== FETUB (Fetuin B) in Gallus gallus ==

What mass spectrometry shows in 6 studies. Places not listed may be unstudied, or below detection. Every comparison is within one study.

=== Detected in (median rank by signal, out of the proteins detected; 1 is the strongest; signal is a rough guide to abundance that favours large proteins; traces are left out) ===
  blood plasma; rank 46 of 410 (2 studies, 37 to 54)
  liver; rank 1300 of 5300 (1 study)
  brain; rank 2500 of 6300 (1 study)
  bursa of Fabricius (Gallus gallus with Reticuloendotheliosis virus); rank 3000 of 5600 (1 study)

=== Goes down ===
  severe necrotic enteritis vs control [blood plasma of broiler chickens]: 1.7x (n=9)

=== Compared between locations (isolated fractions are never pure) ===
  migrasomes (collagen) vs cell body [Gallus gallus embryo cells]: 2x higher (n=3)